Canis lupus ANXA2 (Annexin A2)

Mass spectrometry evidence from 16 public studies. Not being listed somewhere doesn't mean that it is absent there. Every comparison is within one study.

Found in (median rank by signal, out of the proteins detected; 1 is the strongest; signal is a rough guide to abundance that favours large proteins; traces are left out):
• SI-6 cells (Canis lupus familiaris with Influenza A virus); #3 of 1300 (1 study)
• endothelial colony-forming cells; #13 of 7200 (1 study)
• MDCK cells (Canis lupus familiaris with Influenza A virus); #7 of 1300 (1 study)
• mammary tumor; #9 of 2000 (1 study)
• MDCK cells; #10 of 690 (2 studies, 6 to 15)
• mammary gland stroma; #28 of 160 (1 study)

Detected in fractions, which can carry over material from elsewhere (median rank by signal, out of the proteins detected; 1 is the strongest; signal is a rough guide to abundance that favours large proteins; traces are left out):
• dog uterine stromal cells, extracellular vesicles; #6 of 2200 (1 study)
• bone marrow mesenchymal stem cells, culture medium; #11 of 560 (1 study)
• MDCK cells, extracellular vesicles; #16 of 680 (2 studies, 6 to 27)
• ileum, mucus; #37 of 3100 (1 study)
• cecum, mucus; #39 of 2700 (1 study)
• distal colon, mucus; #52 of 3600 (1 study)
• proximal colon, mucus; #59 of 3200 (1 study)
• duodenum, mucus; #64 of 3300 (1 study)
• jejunum, mucus; #66 of 3500 (1 study)
• cerebrospinal fluid, extracellular vesicles; #100 of 1300 (1 study)
• adipose-derived mesenchymal stem cells, culture medium; #83 of 580 (2 studies, 34 to 130)
• cerebrospinal fluid, SEC fraction 4; #270 of 1100 (1 study)

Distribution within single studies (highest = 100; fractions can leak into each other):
• fractions of cerebrospinal fluid: extracellular vesicles 100, SEC fraction 4 15, SEC fraction 5 1, whole 1, down to depleted of abundant proteins 1

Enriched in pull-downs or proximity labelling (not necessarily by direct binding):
• BirA*-Afadin fusions vs BirA* alone — streptavidin pull-downs of biotinylated proteins from MDCK T23 cells — 3.4× (n=2)
• Pals1-APEX2-EGFP (0 min) vs NES-APEX2 control — streptavidin pull-downs of APEX2 proximity-labelled proteins from MDCK-II cells — 2.4× (n=4)

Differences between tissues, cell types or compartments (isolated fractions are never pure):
• SEC fraction 3 (EV-enriched) vs intact CSF — pooled cerebrospinal fluid from dogs — 280× higher (n=3)
• SEC fraction 3 vs SEC fraction 4 — pooled cerebrospinal fluid from dogs — 4.3× higher (n=3)
• SEC fraction 3 vs SEC fraction 5 — pooled cerebrospinal fluid from dogs — 39× higher (n=3)